cir-1 CIR (Transcription factor CBF1 Interacting coRepressor) homolog in Caenorhabditis elegans

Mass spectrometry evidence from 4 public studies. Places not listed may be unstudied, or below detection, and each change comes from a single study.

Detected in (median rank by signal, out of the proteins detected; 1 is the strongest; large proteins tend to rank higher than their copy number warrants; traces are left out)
  young adult; #3800 of 5400 (1 study)

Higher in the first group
  whole L1 larvae of Caenorhabditis elegans (wild type N2); UV-B (60 mJ/cm2, 6 h) vs mock treatment: 1.5-fold (n=5)
  insoluble protein aggregates from Caenorhabditis elegans; day 6 vs day 0, wild type: 1.8-fold (n=3)

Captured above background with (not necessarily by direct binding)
  TurboID proximity-labelling pull-downs from adult Caenorhabditis elegans; TurboID::NPP-14 pull-down vs TurboID::PIE-1 3'UTR control: 3.3-fold (n=3)